**Ovis aries JEQ12_015648, Proteasome subunit alpha type [A0A836AIB6]**

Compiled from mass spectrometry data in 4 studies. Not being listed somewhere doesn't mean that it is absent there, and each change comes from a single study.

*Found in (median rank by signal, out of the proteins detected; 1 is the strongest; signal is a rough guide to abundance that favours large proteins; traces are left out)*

- sperm; rank 240 of 580 (1 study)
- liver; rank 730 of 4800 (1 study)
- lymphatic muscle cells; rank 500 of 770 (1 study)

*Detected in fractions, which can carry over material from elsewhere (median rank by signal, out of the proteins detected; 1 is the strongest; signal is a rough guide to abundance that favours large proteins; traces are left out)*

- amniotic epithelial cells, microvesicle-depleted culture medium; rank 390 of 2100 (1 study)